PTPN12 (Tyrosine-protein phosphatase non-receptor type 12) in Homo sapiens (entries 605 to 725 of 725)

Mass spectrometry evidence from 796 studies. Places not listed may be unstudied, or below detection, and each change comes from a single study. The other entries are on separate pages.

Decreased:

- 5 uM brequinar (24 h) vs DMSO [human PaTu-8988T pancreatic cancer cells]: 1.3-fold (n=3)
- FB23-2 (8 µM, 24 h) vs DMSO [patient-derived SU-DIPGXIII diffuse midline glioma cells]: quantified only in DMSO control (n=3)
- MZ1-resistant vs parental [human SUM159 breast cancer cells]: 1.7-fold (n=4)
- 2% DMSO vs N2B27 medium without DMSO [human naive pluripotent stem cells differentiated in 2D culture toward trophectoderm]: 2.2-fold
- H2O2 (60 min) vs untreated [chromatin fraction of human U2OS cells]: quantified only in untreated (n=4)

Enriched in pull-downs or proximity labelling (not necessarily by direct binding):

- CAR-BirA BioID vs control construct [streptavidin pull-downs from human 16HBE bronchial epithelial cells]: 5.3-fold (n=4)
- BioID1-LRRK2 pull-down vs BioID1 tag alone [BioID1 streptavidin pull-downs from human HEK293T cells]: 2.4-fold (n=8)
- miniTurbo-LRRK2 pull-down vs miniTurbo tag alone [miniTurbo streptavidin pull-downs from human HEK293T cells]: 3.1-fold (n=8)
- IFNAR2-TurboID vs Lyn11-GFP-TurboID, both with IFN-α2 for 20 min [streptavidin pull-downs of biotinylated proteins from human MRC-5/hTERT lung fibroblasts expressing TurboID fusions]: quantified only in IFNAR2 20 min (n=3)
- BirA-KINDLIN3 vs wild type, both with biotin [streptavidin pull-downs from human NB4 promyelocytic leukemia cells differentiated with ATRA for 7 days]: 3.2-fold (n=3)
- endocytosed biotinylated capture vs control capture, hypoxia [streptavidin pull-downs from patient-derived glioblastoma culture U3047MG]: 5.2-fold (n=3)

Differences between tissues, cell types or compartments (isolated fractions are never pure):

- primary adipocytes vs stromal vascular fraction [Homo sapiens]: 2.6-fold lower (n=7)
- immune-enriched vs tumor-enriched cellular neighborhood [archival FFPE triple-negative breast cancer tissue, laser-microdissected cellular neighborhoods]: 1.9-fold higher (n=4)
- CAF secretome vs colorectal cancer cell secretome [Homo sapiens culture medium]: 1.4-fold higher (n=9)
- MAIT cells vs non-MAIT CD8+ T cells [FACS-sorted T cell populations from peripheral blood of healthy adult volunteers]: quantified only in MAIT cells (n=3)
- nucleus vs cytosol, resting cells [Homo sapiens CD4+ T cells]: 3.3-fold lower (n=3)
- membrane/organelle fraction vs cytosol, resting cells [Homo sapiens CD4+ T cells]: 2.7-fold lower (n=3)
- hepatic stellate cells vs hepatocytes [Homo sapiens]: quantified only in Stellate cells (n=3)
- HLE cells vs PH5CH hepatocytes [Homo sapiens]: 1.5-fold lower (n=3)
- HUVECs vs iPSCs [Homo sapiens]: 2-fold higher (n=3)
- hiPS cells vs HEK293 cells, both carrying inducible KRAB-dCas9 [Homo sapiens]: 6.5-fold higher (n=3)
- KURAMOCHI vs NIHOVCAR3 cells [Homo sapiens]: 1.9-fold higher (n=6)
- MoVes vs small EVs [extracellular vesicles from human MDA-MB-231 breast cancer cells]: 1.9-fold lower (n=3)
- nucleus vs whole cell input [human neural stem cells]: 3.1-fold lower (n=4)
- nucleus vs cytosol [human neural stem cells]: 4.2-fold lower (n=4)
- PC3 vs 22RV1 cells, both vehicle controls in full medium [Homo sapiens]: 2.4-fold higher (n=2)
- RKO cells vs iPSCs [Homo sapiens]: 6.7-fold lower (n=3)

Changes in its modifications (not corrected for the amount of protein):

- S332 phosphorylation (Q05209): MRTX1257 (72 h) vs DMSO [human NCI-H358 lung cancer cells]: 1.6-fold lower (n=4)
- S369 phosphorylation (Q05209): 2 µM rosiglitazone vs solvent control [differentiated human SGBS adipocytes at day 12]: quantified only in rosiglitazone (n=4)
- S397 phosphorylation (Q05209): 10% serum (10 min) vs untreated [human cardiac myocytes (HCM) in culture]: 2.3-fold higher (n=4)
- S435 phosphorylation (Q05209): hypoxia and glucose deprivation vs normoxia and glucose-replete [human 5637 bladder cancer cells]: 1.6-fold higher (n=3)
- S435 phosphorylation (Q05209): CRP-XL (10 µg/ml, 5 min) vs resting [washed blood platelets from healthy adult volunteers]: 3.4-fold higher (n=5)
- S435 phosphorylation (Q05209): 10% serum (10 min) vs untreated [human BT-474 cells]: 2.1-fold lower (n=4)
- S435 phosphorylation (Q05209): Salmonella infection (30 min) vs uninfected [human HCT116 cells]: 1.7-fold higher (n=3)
- S435 phosphorylation (Q05209): cisplatin for 24 h vs untreated, V5 control cells [human OVCAR5 ovarian cancer cells]: 1.8-fold lower (n=4)
- S435 phosphorylation (Q05209): cisplatin for 24 h vs untreated, V5-CT45 cells [human OVCAR5 ovarian cancer cells]: 2.3-fold lower (n=4)
- S435 phosphorylation (Q05209): brigatinib (2.5 µM, 24 h) vs untreated [human OVCAR-8 ovarian cancer cells]: 2.5-fold lower (n=3)
- S435 phosphorylation (Q05209): vvDD-IL2 vaccinia virus infection vs mock [human PANC-1 pancreatic carcinoma cells]: 1.4-fold lower (n=4)
- S435 phosphorylation (Q05209): 2 µM rosiglitazone vs solvent control [differentiated human SGBS adipocytes at day 12]: 1.7-fold higher (n=4)
- S435 phosphorylation (Q05209): differentiated adipocytes (solvent) vs preadipocytes [differentiated human SGBS adipocytes at day 12 vs human SGBS preadipocytes]: 2.4-fold higher (n=4)
- S435 phosphorylation (Q05209): MRTX1257 (72 h) vs DMSO [human SW837 colorectal cancer cells]: 2.4-fold lower (n=4)
- S435 phosphorylation (Q05209): hypoxia and glucose deprivation vs normoxia and glucose-replete [human T24 bladder cancer cells]: 1.9-fold higher (n=3)
- S449 phosphorylation (Q05209): HBSS starvation (1 h) vs fed DMEM [human A549 cells]: 4.2-fold higher (n=6)
- S449 phosphorylation (Q05209): 30 min anti-IgM stimulation vs unstimulated, both with DMSO solvent [human BL-2 Burkitt lymphoma cells]: 1.4-fold lower (n=2)
- S449 phosphorylation (Q05209): CRP-XL (10 µg/ml, 5 min) vs resting [washed blood platelets from healthy adult volunteers]: 1.7-fold higher (n=5)
- S449 phosphorylation (Q05209): 10% serum (10 min) vs untreated [human BT-474 cells]: 14-fold lower (n=4)
- S449 phosphorylation (Q05209): VEGFA (15 min) vs untreated [human coronary artery endothelial cells in culture]: 2.6-fold lower (n=4)
- S449 phosphorylation (Q05209): 10% serum (10 min) vs untreated [human DLD-1 cells]: 4-fold lower (n=4)
- S449 phosphorylation (Q05209): 10% serum (10 min) vs untreated [human HaCaT cells]: 1.6-fold lower (n=4)
- S449 phosphorylation (Q05209): Salmonella infection (30 min) vs uninfected [human HCT116 cells]: 3.6-fold higher (n=3)
- S449 phosphorylation (Q05209): Salmonella infection (2 h) vs uninfected [human HCT116 cells]: 2.2-fold higher (n=3)
- S449 phosphorylation (Q05209): Salmonella infection for 2 h vs 30 min [human HCT116 cells]: 1.8-fold lower (n=3)
- S449 phosphorylation (Q05209): advanced heart failure vs non-failing control [left ventricle myocardium of adult humans]: 1.6-fold lower (n=8)
- S449 phosphorylation (Q05209): 10% serum (10 min) vs untreated [human ML-1 cells]: 1.9-fold lower (n=4)
- S449 phosphorylation (Q05209): cisplatin for 24 h vs untreated, V5-CT45 cells [human OVCAR5 ovarian cancer cells]: 2.4-fold lower (n=4)
- S449 phosphorylation (Q05209): brigatinib (2.5 µM, 24 h) vs untreated [human OVCAR-8 ovarian cancer cells]: 10-fold lower (n=3)
- S449 phosphorylation (Q05209): USP7 inhibitor (2 h) vs untreated [human retinal pigment epithelial cells]: 1.7-fold higher (n=3)
- S449 phosphorylation (Q05209): USP7 inhibitor (4 h) vs untreated [human retinal pigment epithelial cells]: 2.2-fold higher (n=2)
- S449 phosphorylation (Q05209): okadaic acid vs untreated [human retinal pigment epithelial cells]: 3-fold higher (n=3)
- S449 phosphorylation (Q05209): 2 µM rosiglitazone vs solvent control [differentiated human SGBS adipocytes at day 12]: 2.8-fold higher (n=4)
- S449 phosphorylation (Q05209): 8 days vs 0 min of differentiation [human pluripotent stem cells differentiating into cerebral organoids]: 1.3-fold higher (n=4)
- S466 phosphorylation (Q05209): MRTX1257 (24 h) vs DMSO [human MIA PaCa-2 pancreatic cancer cells]: 1.8-fold lower (n=4)
- S466 phosphorylation (Q05209): MRTX1257 (72 h) vs DMSO [human SW837 colorectal cancer cells]: 1.4-fold lower (n=4)
- S468 phosphorylation (Q05209): MRTX1257 (72 h) vs DMSO [human NCI-H358 lung cancer cells]: 1.4-fold lower (n=4)
- S468 phosphorylation (Q05209): MRTX1257 (24 h) vs DMSO [human MIA PaCa-2 pancreatic cancer cells]: 1.5-fold lower (n=4)
- S468 phosphorylation (Q05209): LB-100 (4 µM, 12 h) vs untreated [human SW-480 colorectal adenocarcinoma cells]: 2.3-fold higher (n=4)
- S468 phosphorylation (Q05209): 10 µM ALGERNON (72 h) vs untreated [human U251 glioblastoma cells]: 1.8-fold higher (n=4)
- S507 phosphorylation (Q05209): 2 µM rosiglitazone vs solvent control [differentiated human SGBS adipocytes at day 12]: 2-fold higher (n=4)
- S517 phosphorylation (Q05209): 8 days vs 0 min of differentiation [human pluripotent stem cells differentiating into cerebral organoids]: 1.4-fold lower (n=4)
- S567 phosphorylation (Q05209): CT45 siRNA vs control siRNA, carboplatin [human 59M ovarian cancer cells]: 2.6-fold lower (n=4)
- S567 phosphorylation (Q05209): CRP-XL (10 µg/ml, 5 min) vs resting [washed blood platelets from healthy adult volunteers]: 1.6-fold lower (n=5)
- S567 phosphorylation (Q05209): 10% serum (10 min) vs untreated [human ML-1 cells]: 20-fold lower (n=4)
- S571 phosphorylation (Q05209): CRP-XL (10 µg/ml, 5 min) vs resting [washed blood platelets from healthy adult volunteers]: 2.1-fold lower (n=5)
- S571 phosphorylation (Q05209): Salmonella infection (30 min) vs uninfected [human HCT116 cells]: 2.6-fold lower (n=3)
- S571 phosphorylation (Q05209): Salmonella infection (2 h) vs uninfected [human HCT116 cells]: 3.4-fold lower (n=3)
- S571 phosphorylation (Q05209): monkeypox virus infection (12 h) vs mock [human foreskin fibroblast HFF-1 cells]: 2.3-fold higher (n=5)
- S571 phosphorylation (Q05209): brigatinib (2.5 µM, 24 h) vs untreated [human OVCAR-8 ovarian cancer cells]: 1.4-fold lower (n=3)
- S571 phosphorylation (Q05209): LB-100 (4 µM, 12 h) vs untreated [human SW-480 colorectal adenocarcinoma cells]: 1.7-fold lower (n=4)
- S571 phosphorylation (Q05209): MRTX1257 (72 h) vs DMSO [human SW837 colorectal cancer cells]: 1.4-fold higher (n=4)
- S588 phosphorylation (Q05209): Salmonella infection (30 min) vs uninfected [human HCT116 cells]: 2.4-fold lower (n=3)
- S588 phosphorylation (Q05209): Salmonella infection (2 h) vs uninfected [human HCT116 cells]: 3.5-fold lower (n=3)
- S588 phosphorylation (Q05209): brigatinib (2.5 µM, 24 h) vs untreated [human OVCAR-8 ovarian cancer cells]: 1.5-fold lower (n=3)
- S588 phosphorylation (Q05209): SCF (30 min) vs untreated [human skin-derived mast cells cultured from skin]: quantified only in SCF 30 min (n=3)
- S588 phosphorylation (Q05209): SCF (30 min) vs untreated [human skin-derived mast cells cultured from foreskin tissue]: quantified only in SCF 30 min (n=3)
- S603 and/or S606 phosphorylation (Q05209): cisplatin for 24 h vs untreated, V5 control cells [human OVCAR5 ovarian cancer cells]: 2.7-fold higher (n=4)
- S603 and/or S606 phosphorylation (Q05209): cisplatin for 24 h vs untreated, V5-CT45 cells [human OVCAR5 ovarian cancer cells]: 4.4-fold higher (n=4)
- S636 phosphorylation (Q05209): 10% serum (10 min) vs untreated [human cardiac myocytes (HCM) in culture]: 18-fold lower (n=4)
- S649 phosphorylation (Q05209): 30 min anti-IgM stimulation vs unstimulated, both with DMSO solvent [human BL-2 Burkitt lymphoma cells]: 2.1-fold higher (n=2)
- S673 phosphorylation (Q05209): SARS-CoV-2 infection (24 h) vs mock [human A549-ACE2 cells]: 1.8-fold higher (n=3)
- S673 phosphorylation (Q05209): RICTOR shRNA vs scrambled shRNA, both not irradiated [human ACHN kidney cancer cells with RICTOR shRNA vs human ACHN kidney cancer cells with scrambled shRNA]: 2.3-fold lower (n=4)
- S673 phosphorylation (Q05209): MRTX1257 (24 h) vs DMSO [human NCI-H358 lung cancer cells]: 1.4-fold lower (n=4)
- S673 phosphorylation (Q05209): MRTX1257 (72 h) vs DMSO [human NCI-H358 lung cancer cells]: 1.9-fold lower (n=4)
- S673 phosphorylation (Q05209): monkeypox virus infection (24 h) vs mock [human foreskin fibroblast HFF-1 cells]: 2.7-fold higher (n=5)
- S673 phosphorylation (Q05209): MRTX1257 (24 h) vs DMSO [human MIA PaCa-2 pancreatic cancer cells]: 1.4-fold lower (n=4)
- S673 phosphorylation (Q05209): cisplatin for 24 h vs untreated, V5-CT45 cells [human OVCAR5 ovarian cancer cells]: 2-fold lower (n=4)
- S673 phosphorylation (Q05209): 2 µM rosiglitazone vs solvent control [differentiated human SGBS adipocytes at day 12]: 3.3-fold lower (n=4)
- S673 phosphorylation (Q05209): additional 10% serum (10 min) vs untreated [human SU-DHL-4 cells]: 4.3-fold higher (n=4)
- S689 phosphorylation (Q05209): 10 µM L41 (72 h) vs untreated [human U251 glioblastoma cells]: 1.9-fold lower (n=4)
- S689 phosphorylation (Q05209): 10 µM ALGERNON (72 h) vs untreated [human U251 glioblastoma cells]: 1.8-fold higher (n=4)
- S689 and/or T693 phosphorylation (Q05209): insulin (10 nM, 15 min) vs unstimulated [human SH-SY5Y neuroblastoma cells, serum-starved for 4 h]: 1.6-fold lower (n=5)
- T454 phosphorylation (Q05209): brigatinib (2.5 µM, 24 h) vs untreated [human OVCAR-8 ovarian cancer cells]: 4-fold lower (n=3)
- T509 phosphorylation (Q05209): MRTX1257 (72 h) vs DMSO [human NCI-H358 lung cancer cells]: 1.4-fold lower (n=4)
- T509 phosphorylation (Q05209): 2 µM rosiglitazone vs solvent control [differentiated human SGBS adipocytes at day 12]: 1.9-fold higher (n=4)
- T509 phosphorylation (Q05209): ETC-159 (56 h) vs vehicle [orthotopic xenograft tumours of human HPAF-II pancreatic cancer cells in NSG mice]: 2-fold lower (n=5)
- T519 phosphorylation (Q05209): MRTX1257 (24 h) vs DMSO [human MIA PaCa-2 pancreatic cancer cells]: 1.8-fold lower (n=4)
- T519 phosphorylation (Q05209): vvDD-IL2 vaccinia virus infection vs mock [human PANC-1 pancreatic carcinoma cells]: 1.3-fold lower (n=4)
- T519 phosphorylation (Q05209): DYRK1B-SFB overexpression (doxycycline, 36 h) vs DYRK1B control line [human RPE1 epithelial cells]: 1.5-fold higher (n=2)
- T569 phosphorylation (Q05209): 10% serum (10 min) vs untreated [human HaCaT cells]: 39-fold lower (n=4)
- T569 phosphorylation (Q05209): 10% serum (10 min) vs untreated [human MIA PaCa-2 cells]: 1.7-fold lower (n=4)
- T569 phosphorylation (Q05209): hypoxia and glucose deprivation vs normoxia and glucose-replete [human T24 bladder cancer cells]: 3.5-fold higher (n=3)
- T569 and/or S571 phosphorylation (Q05209): 2 µM rosiglitazone vs solvent control [differentiated human SGBS adipocytes at day 12]: 3.7-fold higher (n=4)
- T569 and/or S588 phosphorylation (Q05209): USP7 inhibitor (2 h) vs untreated [human retinal pigment epithelial cells]: 2.1-fold higher (n=3)
- T569 and/or S588 phosphorylation (Q05209): USP7 inhibitor (4 h) vs untreated [human retinal pigment epithelial cells]: 2.9-fold higher (n=2)
- T569 and/or S588 phosphorylation (Q05209): okadaic acid vs untreated [human retinal pigment epithelial cells]: 3.5-fold higher (n=3)
- T578 phosphorylation (Q05209): 10% serum (10 min) vs untreated [human ML-1 cells]: 69-fold higher (n=4)
- T578 phosphorylation (Q05209): trametinib (1 µM, 2 h) vs DMSO [human WM239a melanoma cells stably expressing BRAF V600E]: 3.5-fold higher (n=4)
- T587 phosphorylation (Q05209): brigatinib (2.5 µM, 24 h) vs untreated [human OVCAR-8 ovarian cancer cells]: 1.4-fold lower (n=3)
- T635 phosphorylation (Q05209): CRP-XL (10 µg/ml, 5 min) vs resting [washed blood platelets from healthy adult volunteers]: 1.6-fold lower (n=5)
- T693 phosphorylation (Q05209): 10% serum (10 min) vs untreated [human cardiac myocytes (HCM) in culture]: 2.6-fold higher (n=4)
- T81 phosphorylation (Q05209): CRP-XL (10 µg/ml, 5 min) vs resting [washed blood platelets from healthy adult volunteers]: 2-fold higher (n=5)
- Y301 phosphotyrosine (Q05209): CRP-XL (10 µg/ml, 5 min) vs resting [washed blood platelets from healthy adult volunteers]: 2.9-fold higher (n=5)